# Os12g0616900, Pyruvate dehydrogenase E1 component subunit beta-3, chloroplastic in Oryza sativa [Q2QM55]

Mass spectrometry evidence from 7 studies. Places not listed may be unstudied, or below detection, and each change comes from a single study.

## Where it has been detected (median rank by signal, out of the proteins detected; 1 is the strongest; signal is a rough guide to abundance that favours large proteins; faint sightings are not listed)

leaf [rank 860 of 7500 (3 studies, 470 to 1800)]
shoot [rank 720 of 4300 (1 study)]
seed [rank 900 of 6000 (1 study)]
shoot (Oryza sativa with Rhizoctonia solani) [rank 780 of 4300 (1 study)]
anther [rank 490 of 1700 (1 study)]
seedling [rank 1200 of 4200 (1 study)]
cultured cells [rank 1100 of 1900 (1 study)]